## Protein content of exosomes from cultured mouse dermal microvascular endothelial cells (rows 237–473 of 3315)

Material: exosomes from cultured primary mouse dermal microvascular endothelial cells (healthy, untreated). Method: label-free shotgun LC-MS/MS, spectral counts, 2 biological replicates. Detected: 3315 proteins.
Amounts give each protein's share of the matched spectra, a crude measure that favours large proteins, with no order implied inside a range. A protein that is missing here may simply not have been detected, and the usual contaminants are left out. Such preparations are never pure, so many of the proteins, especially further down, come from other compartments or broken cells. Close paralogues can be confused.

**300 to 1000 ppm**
{"gene": "Aars1", "description": "Alanine--tRNA ligase, cytoplasmic", "annotated_in": "cytoplasm and nucleus"}
{"gene": "Abi1", "description": "Abl interactor 1", "annotated_in": "cytoplasm and nucleus"}
{"gene": "Actr2", "description": "Actin-related protein 2", "annotated_in": "cytoplasm and cytoskeleton"}
{"gene": "Acvrl1", "description": "Activin receptor type-1-like", "annotated_in": "cell membrane"}
{"gene": "Adam15", "description": "Disintegrin and metalloproteinase domain-containing protein 15", "annotated_in": "endomembrane system and cell junction"}
{"gene": "Adam9", "description": "Disintegrin and metalloproteinase domain-containing protein 9", "annotated_in": "cell membrane"}
{"gene": "Ahcy", "description": "Adenosylhomocysteinase", "annotated_in": "cytoplasm and melanosome"}
{"gene": "Ap1g1", "description": "AP-1 complex subunit gamma-1", "annotated_in": "Golgi and cytoplasmic vesicle"}
{"gene": "Ap2m1", "description": "AP-2 complex subunit mu", "annotated_in": "cell membrane and membrane"}
{"gene": "Apbb2", "description": "Amyloid beta precursor protein binding family B member 2", "annotated_in": "endoplasmic reticulum and Golgi"}
{"gene": "Arhgdia", "description": "Rho GDP-dissociation inhibitor 1", "annotated_in": "cytoplasm"}
{"gene": "Arpc1b", "description": "Actin-related protein 2/3 complex subunit 1B", "annotated_in": "cytoplasm and cytoskeleton"}
{"gene": "Aspg", "description": "60 kDa lysophospholipase", "annotated_in": ""}
{"gene": "Atic", "description": "Bifunctional purine biosynthesis protein ATIC", "annotated_in": "cytoplasm and cytosol"}
{"gene": "Atp1b3", "description": "Sodium/potassium-transporting ATPase subunit beta-3", "annotated_in": "apical cell membrane and basolateral cell membrane"}
{"gene": "Atp6v1a", "description": "V-type proton ATPase catalytic subunit A", "annotated_in": "cytoplasm and cytosol"}
{"gene": "Bltp1", "description": "Bridge-like lipid transfer protein family member 1", "annotated_in": "cell membrane and endoplasmic reticulum"}
{"gene": "Brox", "description": "BRO1 domain-containing protein BROX", "annotated_in": "nucleus"}
{"gene": "Bsg", "description": "Basigin", "annotated_in": "cell membrane and photoreceptor inner segment"}
{"gene": "Bst1", "description": "ADP-ribosyl cyclase/cyclic ADP-ribose hydrolase 2", "annotated_in": "cell membrane"}
{"gene": "C3", "description": "Complement C3", "annotated_in": "secreted and cell surface"}
{"gene": "Cab39", "description": "Calcium-binding protein 39", "annotated_in": "cytoplasm"}
{"gene": "Calcrl", "description": "Calcitonin gene-related peptide type 1 receptor", "annotated_in": "cell membrane"}
{"gene": "Canx", "description": "Calnexin", "annotated_in": "endoplasmic reticulum and mitochondrion"}
{"gene": "Capg", "description": "Macrophage-capping protein", "annotated_in": "nucleus and cytoplasm"}
{"gene": "Capn2", "description": "Calpain-2 catalytic subunit", "annotated_in": "cytoplasm and cell membrane"}
{"gene": "Capzb", "description": "F-actin-capping protein subunit beta", "annotated_in": "cytoplasm and cytoskeleton"}
{"gene": "Carmil1", "description": "F-actin-uncapping protein LRRC16A", "annotated_in": "cytoplasm and cytoskeleton"}
{"gene": "Cd151", "description": "CD151 antigen", "annotated_in": "cell membrane"}
{"gene": "Cd34", "description": "Hematopoietic progenitor cell antigen CD34", "annotated_in": "membrane"}
{"gene": "Cep55", "description": "Centrosomal protein of 55 kDa", "annotated_in": "cytoplasm and cytoskeleton"}
{"gene": "Chmp2a", "description": "Charged multivesicular body protein 2a", "annotated_in": "late endosome membrane and cytoplasm"}
{"gene": "Chmp4b", "description": "Charged multivesicular body protein 4b", "annotated_in": "cytoplasm and cytosol"}
{"gene": "Clca3a1", "description": "Calcium-activated chloride channel regulator 3A-1", "annotated_in": "cell membrane"}
{"gene": "Col1a1", "description": "Collagen alpha-1(I) chain", "annotated_in": "secreted and extracellular space"}
{"gene": "Col5a1", "description": "Collagen alpha-1(V) chain", "annotated_in": "secreted and extracellular space"}
{"gene": "Copb1", "description": "Coatomer subunit beta", "annotated_in": "cytoplasm and Golgi"}
{"gene": "Coro1c", "description": "Coronin-1C", "annotated_in": "cell membrane and cell projection"}
{"gene": "Cr1l", "description": "Complement component receptor 1-like protein", "annotated_in": "membrane"}
{"gene": "Cyb5r3", "description": "NADH-cytochrome b5 reductase 3", "annotated_in": "endoplasmic reticulum and mitochondrion"}
{"gene": "Cyrib", "description": "CYFIP-related Rac1 interactor B", "annotated_in": "membrane and mitochondrion"}
{"gene": "Daam1", "description": "Disheveled-associated activator of morphogenesis 1", "annotated_in": "cytoplasm and cytoskeleton"}
{"gene": "Dars1", "description": "Aspartate--tRNA ligase, cytoplasmic", "annotated_in": "cytoplasm"}
{"gene": "Dctn1", "description": "Dynactin subunit 1", "annotated_in": "cytoplasm and cytoskeleton"}
{"gene": "Dlg1", "description": "Disks large homolog 1", "annotated_in": "cell membrane and basolateral cell membrane"}
{"gene": "Dnaja1", "description": "DnaJ homolog subfamily A member 1", "annotated_in": "membrane and cytoplasm"}
{"gene": "Dnaja2", "description": "DnaJ homolog subfamily A member 2", "annotated_in": "membrane"}
{"gene": "Dock1", "description": "Dedicator of cytokinesis protein 1", "annotated_in": "cytoplasm and membrane"}
{"gene": "Dpysl2", "description": "Dihydropyrimidinase-related protein 2", "annotated_in": "cytoplasm and cytosol"}
{"gene": "Dpysl3", "description": "Dihydropyrimidinase-related protein 3", "annotated_in": "cytoplasm and cell projection"}
{"gene": "Dstn", "description": "Destrin", "annotated_in": ""}
{"gene": "Ednrb", "description": "Endothelin receptor type B", "annotated_in": "cell membrane"}
{"gene": "Efr3a", "description": "Protein EFR3 homolog A", "annotated_in": "cell membrane and cytoplasm"}
{"gene": "Eif3b", "description": "Eukaryotic translation initiation factor 3 subunit B", "annotated_in": "cytoplasm and stress granule"}
{"gene": "Eif4g1", "description": "Eukaryotic translation initiation factor 4 gamma 1", "annotated_in": "cytoplasm and nucleus"}
{"gene": "Eng", "description": "Endoglin", "annotated_in": "cell membrane"}
{"gene": "Entpd1", "description": "Ectonucleoside triphosphate diphosphohydrolase 1", "annotated_in": "membrane and caveola"}
{"gene": "Epha2", "description": "Ephrin type-A receptor 2", "annotated_in": "cell membrane and cell projection"}
{"gene": "Esd", "description": "S-formylglutathione hydrolase", "annotated_in": "cytoplasm and cytoplasmic vesicle"}
{"gene": "Exoc4", "description": "Exocyst complex component 4", "annotated_in": "midbody and midbody ring"}
{"gene": "Exoc8", "description": "Exocyst complex component 8", "annotated_in": "cytoplasm and perinuclear region"}
{"gene": "Ezr", "description": "Ezrin", "annotated_in": "apical cell membrane and cell projection"}
{"gene": "Fbln5", "description": "Fibulin-5", "annotated_in": "secreted and extracellular space"}
{"gene": "Fbn2", "description": "Fibrillin-2", "annotated_in": "secreted and extracellular space"}
{"gene": "Flt1", "description": "Vascular endothelial growth factor receptor 1", "annotated_in": "cell membrane and endosome"}
{"gene": "Fv4", "description": "Retrovirus-related Env polyprotein from Fv-4 locus", "annotated_in": ""}
{"gene": "Fyn", "description": "Tyrosine-protein kinase Fyn", "annotated_in": "cytoplasm and nucleus"}
{"gene": "G6pdx", "description": "Glucose-6-phosphate 1-dehydrogenase X", "annotated_in": "cytoplasm and cytosol"}
{"gene": "Gars1", "description": "Glycine--tRNA ligase", "annotated_in": "cytoplasm and mitochondrion"}
{"gene": "Gcn1", "description": "Stalled ribosome sensor GCN1", "annotated_in": "cytoplasm"}
{"gene": "Gja1", "description": "Gap junction alpha-1 protein", "annotated_in": "cell membrane and cell junction"}
{"gene": "Glg1", "description": "Golgi apparatus protein 1", "annotated_in": "cell membrane and Golgi"}
{"gene": "Gna11", "description": "Guanine nucleotide-binding protein subunit alpha-11", "annotated_in": "cell membrane and cytoplasm"}
{"gene": "Gna13", "description": "Guanine nucleotide-binding protein subunit alpha-13", "annotated_in": "membrane and melanosome"}
{"gene": "Gnaq", "description": "Guanine nucleotide-binding protein G(q) subunit alpha", "annotated_in": "cell membrane and Golgi"}
{"gene": "Gnb1", "description": "Guanine nucleotide-binding protein G(I)/G(S)/G(T) subunit beta-1", "annotated_in": ""}
{"gene": "Got1", "description": "Aspartate aminotransferase, cytoplasmic", "annotated_in": "cytoplasm"}
{"gene": "Gpi", "description": "Glucose-6-phosphate isomerase", "annotated_in": "cytoplasm and secreted"}
{"gene": "Grb10", "description": "Growth factor receptor-bound protein 10", "annotated_in": "cytoplasm"}
{"gene": "Grb2", "description": "Growth factor receptor-bound protein 2", "annotated_in": "nucleus and cytoplasm"}
{"gene": "Gsn", "description": "Gelsolin", "annotated_in": "cytoplasm and cytoskeleton"}
{"gene": "Gstm2", "description": "Glutathione S-transferase Mu 2", "annotated_in": "cytoplasm"}
{"gene": "Gstp1", "description": "Glutathione S-transferase P 1", "annotated_in": "cytoplasm and mitochondrion"}
{"gene": "Gusb", "description": "Beta-glucuronidase", "annotated_in": "lysosome and endoplasmic reticulum"}
{"gene": "H2bc14", "description": "Histone H2B type 1-M", "annotated_in": "nucleus and chromosome"}
{"gene": "Hes6", "description": "Transcription cofactor HES-6", "annotated_in": "nucleus"}
{"gene": "Hgs", "description": "Hepatocyte growth factor-regulated tyrosine kinase substrate", "annotated_in": "cytoplasm and early endosome membrane"}
{"gene": "Hmcn1", "description": "Hemicentin-1", "annotated_in": "secreted and extracellular space"}
{"gene": "Hnrnpa3", "description": "Heterogeneous nuclear ribonucleoprotein A3", "annotated_in": "nucleus"}
{"gene": "Hnrnpm", "description": "Heterogeneous nuclear ribonucleoprotein M", "annotated_in": "nucleus"}
{"gene": "Hnrnpu", "description": "Heterogeneous nuclear ribonucleoprotein U", "annotated_in": "nucleus and chromosome"}
{"gene": "Hpcal1", "description": "Hippocalcin-like protein 1", "annotated_in": "membrane"}
{"gene": "Hspa5", "description": "Endoplasmic reticulum chaperone BiP", "annotated_in": "endoplasmic reticulum and melanosome"}
{"gene": "Iars1", "description": "Isoleucine--tRNA ligase, cytoplasmic", "annotated_in": "cytoplasm and cytosol"}
{"gene": "Icam2", "description": "Intercellular adhesion molecule 2", "annotated_in": "membrane and cell projection"}
{"gene": "Ifitm3", "description": "Interferon-induced transmembrane protein 3", "annotated_in": "cell membrane and late endosome membrane"}
{"gene": "Igf2r", "description": "Cation-independent mannose-6-phosphate receptor", "annotated_in": "Golgi and endosome membrane"}
{"gene": "Igsf8", "description": "Immunoglobulin superfamily member 8", "annotated_in": "cell membrane"}
{"gene": "Ilk", "description": "Scaffold protein ILK", "annotated_in": "cell junction and focal adhesion"}
{"gene": "Ist1", "description": "IST1 homolog", "annotated_in": "cytoplasmic vesicle and cytoplasm"}
{"gene": "Itga4", "description": "Integrin alpha-4", "annotated_in": "membrane"}
{"gene": "Kirrel1", "description": "Kin of IRRE-like protein 1", "annotated_in": "cell membrane"}
{"gene": "Lars1", "description": "Leucine--tRNA ligase, cytoplasmic", "annotated_in": "cytoplasm"}
{"gene": "Ldlr", "description": "Low-density lipoprotein receptor", "annotated_in": "cell membrane and membrane"}
{"gene": "Lgals1", "description": "Galectin-1", "annotated_in": "secreted and extracellular space"}
{"gene": "Loxl2", "description": "Lysyl oxidase homolog 2", "annotated_in": "secreted and extracellular space"}
{"gene": "Lrrc32", "description": "Transforming growth factor beta activator LRRC32", "annotated_in": "cell membrane and cell surface"}
{"gene": "Lyn", "description": "Tyrosine-protein kinase Lyn", "annotated_in": "cell membrane and nucleus"}
{"gene": "Mapk3", "description": "Mitogen-activated protein kinase 3", "annotated_in": "cytoplasm and nucleus"}
{"gene": "Mon2", "description": "Protein MON2 homolog", "annotated_in": "early endosome membrane"}
{"gene": "Mvb12b", "description": "Multivesicular body subunit 12B", "annotated_in": "endosome and late endosome membrane"}
{"gene": "Myadm", "description": "Myeloid-associated differentiation marker", "annotated_in": "membrane"}
{"gene": "Mybbp1a", "description": "Myb-binding protein 1A", "annotated_in": "nucleus and nucleolus"}
{"gene": "Myo18a", "description": "Unconventional myosin-XVIIIa", "annotated_in": "Golgi and cytoplasm"}
{"gene": "Naa15", "description": "N-alpha-acetyltransferase 15, NatA auxiliary subunit", "annotated_in": "cytoplasm and nucleus"}
{"gene": "Napa", "description": "Alpha-soluble NSF attachment protein", "annotated_in": "cell membrane"}
{"gene": "Nars1", "description": "Asparagine--tRNA ligase, cytoplasmic", "annotated_in": "cytoplasm"}
{"gene": "Ncstn", "description": "Nicastrin", "annotated_in": "membrane and cytoplasmic vesicle membrane"}
{"gene": "Nectin2", "description": "Nectin-2", "annotated_in": "cell membrane"}
{"gene": "Nostrin", "description": "Nostrin", "annotated_in": "cell membrane and cytoplasmic vesicle"}
{"gene": "Notch4", "description": "Neurogenic locus notch homolog protein 4", "annotated_in": "cell membrane and nucleus"}
{"gene": "Npnt", "description": "Nephronectin", "annotated_in": "secreted and extracellular space"}
{"gene": "Nras", "description": "GTPase NRas", "annotated_in": "cell membrane and Golgi"}
{"gene": "Nsf", "description": "Vesicle-fusing ATPase", "annotated_in": "cytoplasm"}
{"gene": "Ntn1", "description": "Netrin-1", "annotated_in": "secreted and cytoplasm"}
{"gene": "Pacsin2", "description": "Protein kinase C and casein kinase substrate in neurons protein 2", "annotated_in": "cytoplasm and cytoskeleton"}
{"gene": "Paics", "description": "Bifunctional phosphoribosylaminoimidazole carboxylase/phosphoribosylaminoimidazole succinocarboxamide synthetase", "annotated_in": ""}
{"gene": "Pald1", "description": "Paladin", "annotated_in": "cytoplasm and cytosol"}
{"gene": "Pdia3", "description": "Protein disulfide-isomerase A3", "annotated_in": "endoplasmic reticulum and melanosome"}
{"gene": "Pdlim1", "description": "PDZ and LIM domain protein 1", "annotated_in": "cytoplasm and cytoskeleton"}
{"gene": "Pfkl", "description": "ATP-dependent 6-phosphofructokinase, liver type", "annotated_in": "cytoplasm"}
{"gene": "Pfn1", "description": "Profilin-1", "annotated_in": "cytoplasm and cytoskeleton"}
{"gene": "Pgam1", "description": "Phosphoglycerate mutase 1", "annotated_in": ""}
{"gene": "Phgdh", "description": "D-3-phosphoglycerate dehydrogenase", "annotated_in": ""}
{"gene": "Plau", "description": "Urokinase-type plasminogen activator", "annotated_in": "secreted"}
{"gene": "Plaur", "description": "Urokinase plasminogen activator surface receptor", "annotated_in": "cell membrane and secreted"}
{"gene": "Plcb3", "description": "1-phosphatidylinositol 4,5-bisphosphate phosphodiesterase beta-3", "annotated_in": "cytoplasm and membrane"}
{"gene": "Plekho2", "description": "Pleckstrin homology domain-containing family O member 2", "annotated_in": ""}
{"gene": "Pls3", "description": "Plastin-3", "annotated_in": "cytoplasm"}
{"gene": "Plscr3", "description": "Phospholipid scramblase 3", "annotated_in": "mitochondrion and nucleus"}
{"gene": "Plvap", "description": "Plasmalemma vesicle-associated protein", "annotated_in": "cell membrane and membrane"}
{"gene": "Pnp", "description": "Purine nucleoside phosphorylase", "annotated_in": "cytoplasm"}
{"gene": "Postn", "description": "Periostin", "annotated_in": "Golgi and secreted"}
{"gene": "Ppfibp1", "description": "Liprin-beta-1", "annotated_in": "cytoplasm and cell cortex"}
{"gene": "Ppp2ca", "description": "Serine/threonine-protein phosphatase 2A catalytic subunit alpha isoform", "annotated_in": "cytoplasm and nucleus"}
{"gene": "Prdx1", "description": "Peroxiredoxin-1", "annotated_in": "cytoplasm"}
{"gene": "Prdx5", "description": "Peroxiredoxin-5, mitochondrial", "annotated_in": "mitochondrion and cytoplasm"}
{"gene": "Prdx6", "description": "Peroxiredoxin-6", "annotated_in": "cytoplasm and lysosome"}
{"gene": "Prep", "description": "Prolyl endopeptidase", "annotated_in": "cytoplasm"}
{"gene": "Psat1", "description": "Phosphoserine aminotransferase", "annotated_in": ""}
{"gene": "Psg22", "description": "Pregnancy-specific glycoprotein 22", "annotated_in": "secreted"}
{"gene": "Psmc2", "description": "26S proteasome regulatory subunit 7", "annotated_in": "cytoplasm"}
{"gene": "Psmc3", "description": "26S proteasome regulatory subunit 6A", "annotated_in": "cytoplasm and nucleus"}
{"gene": "Psmd13", "description": "26S proteasome non-ATPase regulatory subunit 13", "annotated_in": ""}
{"gene": "Ptpra", "description": "Receptor-type tyrosine-protein phosphatase alpha", "annotated_in": "cell membrane and cell junction"}
{"gene": "Rab14", "description": "Ras-related protein Rab-14", "annotated_in": "recycling endosome and early endosome membrane"}
{"gene": "Rab1a", "description": "Ras-related protein Rab-1A", "annotated_in": "Golgi and endoplasmic reticulum"}
{"gene": "Rab2a", "description": "Ras-related protein Rab-2A", "annotated_in": "endoplasmic reticulum and melanosome"}
{"gene": "Rab35", "description": "Ras-related protein Rab-35", "annotated_in": "cell membrane and membrane"}
{"gene": "Rab5c", "description": "Ras-related protein Rab-5C", "annotated_in": "cell membrane and early endosome membrane"}
{"gene": "Rac1", "description": "Ras-related C3 botulinum toxin substrate 1", "annotated_in": "cell membrane and melanosome"}
{"gene": "Rack1", "description": "Small ribosomal subunit protein RACK1", "annotated_in": "cell membrane and cytoplasm"}
{"gene": "Raet1b", "description": "Retinoic acid early-inducible protein 1-beta", "annotated_in": "cell membrane"}
{"gene": "Rai14", "description": "Ankycorbin", "annotated_in": "cytoplasm and cytoskeleton"}
{"gene": "Ralb", "description": "Ras-related protein Ral-B", "annotated_in": "cell membrane and midbody"}
{"gene": "Ran", "description": "GTP-binding nuclear protein Ran", "annotated_in": "nucleus and cytoplasm"}
{"gene": "Rap1a", "description": "Ras-related protein Rap-1A", "annotated_in": "cell membrane and cell junction"}
{"gene": "Rap1b", "description": "Ras-related protein Rap-1b", "annotated_in": "cell membrane and cytoplasm"}
{"gene": "Rasip1", "description": "Ras-interacting protein 1", "annotated_in": "cytoplasm and perinuclear region"}
{"gene": "Rhbdf2", "description": "Inactive rhomboid protein 2", "annotated_in": "endoplasmic reticulum"}
{"gene": "Rhog", "description": "Rho-related GTP-binding protein RhoG", "annotated_in": "cell membrane"}
{"gene": "Rnf213", "description": "E3 ubiquitin-protein ligase RNF213", "annotated_in": "cytoplasm and cytosol"}
{"gene": "Rpl13a", "description": "Large ribosomal subunit protein uL13", "annotated_in": "cytoplasm"}
{"gene": "Rpl14", "description": "Large ribosomal subunit protein eL14", "annotated_in": "cytoplasm"}
{"gene": "Rpl18", "description": "Large ribosomal subunit protein eL18", "annotated_in": "cytoplasm and cytosol"}
{"gene": "Rpl5", "description": "Large ribosomal subunit protein uL18", "annotated_in": "cytoplasm and nucleus"}
{"gene": "Rplp0", "description": "Large ribosomal subunit protein uL10", "annotated_in": "nucleus and cytoplasm"}
{"gene": "Rps13", "description": "Small ribosomal subunit protein uS15", "annotated_in": "cytoplasm and nucleus"}
{"gene": "Rps16", "description": "Small ribosomal subunit protein uS9", "annotated_in": "cytoplasm and nucleus"}
{"gene": "Rps18", "description": "Small ribosomal subunit protein uS13", "annotated_in": "cytoplasm"}
{"gene": "Rps2", "description": "Small ribosomal subunit protein uS5", "annotated_in": "cytoplasm and nucleus"}
{"gene": "Rps3a", "description": "Small ribosomal subunit protein eS1", "annotated_in": "cytoplasm and nucleus"}
{"gene": "Rps6", "description": "Small ribosomal subunit protein eS6", "annotated_in": "cytoplasm and nucleus"}
{"gene": "Rps8", "description": "Small ribosomal subunit protein eS8", "annotated_in": "cytoplasm and membrane"}
{"gene": "Rps9", "description": "Small ribosomal subunit protein uS4", "annotated_in": "cytoplasm and nucleus"}
{"gene": "Rpsa", "description": "Small ribosomal subunit protein uS2", "annotated_in": "cell membrane and cytoplasm"}
{"gene": "Rras", "description": "Ras-related protein R-Ras", "annotated_in": "cell membrane"}
{"gene": "Rras2", "description": "Ras-related protein R-Ras2", "annotated_in": "cell membrane and Golgi"}
{"gene": "Sars1", "description": "Serine--tRNA ligase, cytoplasmic", "annotated_in": "cytoplasm and nucleus"}
{"gene": "Sema3a", "description": "Semaphorin-3A", "annotated_in": "secreted"}
{"gene": "Sema4c", "description": "Semaphorin-4C", "annotated_in": "postsynaptic density membrane and cytoplasmic vesicle"}
{"gene": "Septin2", "description": "Septin-2", "annotated_in": "cytoplasm and cytoskeleton"}
{"gene": "Septin7", "description": "Septin-7", "annotated_in": "cytoplasm and chromosome"}
{"gene": "Septin9", "description": "Septin-9", "annotated_in": "cytoplasm and cytoskeleton"}
{"gene": "Sh3gl1", "description": "Endophilin-A2", "annotated_in": "cytoplasm and early endosome membrane"}
{"gene": "Slc12a4", "description": "Solute carrier family 12 member 4", "annotated_in": "cell membrane"}
{"gene": "Slc20a1", "description": "Sodium-dependent phosphate transporter 1", "annotated_in": "cell membrane"}
{"gene": "Slc2a1", "description": "Solute carrier family 2, facilitated glucose transporter member 1", "annotated_in": "cell membrane and photoreceptor inner segment"}
{"gene": "Snap23", "description": "Synaptosomal-associated protein 23", "annotated_in": "cell membrane and synapse"}
{"gene": "Snd1", "description": "Staphylococcal nuclease domain-containing protein 1", "annotated_in": "cytoplasm and nucleus"}
{"gene": "Snx9", "description": "Sorting nexin-9", "annotated_in": "cytoplasmic vesicle membrane and cell membrane"}
{"gene": "Spag9", "description": "C-Jun-amino-terminal kinase-interacting protein 4", "annotated_in": "cytoplasm and perinuclear region"}
{"gene": "Src", "description": "Proto-oncogene tyrosine-protein kinase Src", "annotated_in": "cell membrane and mitochondrion"}
{"gene": "Srsf1", "description": "Serine/arginine-rich splicing factor 1", "annotated_in": "cytoplasm and nucleus"}
{"gene": "Sspo", "description": "SCO-spondin", "annotated_in": "secreted and extracellular space"}
{"gene": "St13", "description": "Hsc70-interacting protein", "annotated_in": "cytoplasm"}
{"gene": "Stom", "description": "Stomatin", "annotated_in": "cell membrane and cytoplasm"}
{"gene": "Stx12", "description": "Syntaxin-12", "annotated_in": "endosome membrane and Golgi"}
{"gene": "Stxbp1", "description": "Syntaxin-binding protein 1", "annotated_in": "cytoplasm and cytosol"}
{"gene": "Stxbp3", "description": "Syntaxin-binding protein 3", "annotated_in": "cytoplasm and cytosol"}
{"gene": "Syne1", "description": "Nesprin-1", "annotated_in": "nucleus and cytoplasm"}
{"gene": "Taok1", "description": "Serine/threonine-protein kinase TAO1", "annotated_in": "cytoplasm"}
{"gene": "Tars1", "description": "Threonine--tRNA ligase 1, cytoplasmic", "annotated_in": "cytoplasm"}
{"gene": "Tek", "description": "Angiopoietin-1 receptor", "annotated_in": "cell membrane and cell junction"}
{"gene": "Tgfbr2", "description": "TGF-beta receptor type-2", "annotated_in": "cell membrane and membrane raft"}
{"gene": "Tie1", "description": "Tyrosine-protein kinase receptor Tie-1", "annotated_in": "cell membrane"}
{"gene": "Tkt", "description": "Transketolase", "annotated_in": ""}
{"gene": "Tns2", "description": "Tensin-2", "annotated_in": "cell junction and focal adhesion"}
{"gene": "Tom1l2", "description": "TOM1-like protein 2", "annotated_in": ""}
{"gene": "Top1", "description": "DNA topoisomerase 1", "annotated_in": "nucleus and nucleolus"}
{"gene": "Tpi1", "description": "Triosephosphate isomerase", "annotated_in": "cytoplasm"}
{"gene": "Tpm4", "description": "Tropomyosin alpha-4 chain", "annotated_in": "cytoplasm and cytoskeleton"}
{"gene": "Triobp", "description": "TRIO and F-actin-binding protein", "annotated_in": "nucleus and cytoplasm"}
{"gene": "Tspan14", "description": "Tetraspanin-14", "annotated_in": "cell membrane"}
{"gene": "Tspan9", "description": "Tetraspanin-9", "annotated_in": "membrane"}
{"gene": "Ttc7b", "description": "Tetratricopeptide repeat protein 7B", "annotated_in": "cytoplasm and cytosol"}
{"gene": "Uap1l1", "description": "UDP-N-acetylhexosamine pyrophosphorylase-like protein 1", "annotated_in": ""}
{"gene": "Ubr4", "description": "E3 ubiquitin-protein ligase UBR4", "annotated_in": "cytoplasm and cytoskeleton"}
{"gene": "Uso1", "description": "General vesicular transport factor p115", "annotated_in": "cytoplasm and cytosol"}
{"gene": "Usp5", "description": "Ubiquitin carboxyl-terminal hydrolase 5", "annotated_in": "cytoplasm and stress granule"}
{"gene": "Vars1", "description": "Valine--tRNA ligase", "annotated_in": ""}
{"gene": "Vps28", "description": "Vacuolar protein sorting-associated protein 28 homolog", "annotated_in": "cell membrane and late endosome membrane"}
{"gene": "Vps37b", "description": "Vacuolar protein sorting-associated protein 37B", "annotated_in": "late endosome membrane"}
{"gene": "Vps4b", "description": "Vacuolar protein sorting-associated protein 4B", "annotated_in": "late endosome membrane"}
{"gene": "Wdfy3", "description": "WD repeat and FYVE domain-containing protein 3", "annotated_in": "nucleus and cytoplasm"}
{"gene": "Xpnpep1", "description": "Xaa-Pro aminopeptidase 1", "annotated_in": "cytoplasm and cytosol"}
{"gene": "Ywhag", "description": "14-3-3 protein gamma", "annotated_in": "cytoplasm and cytosol"}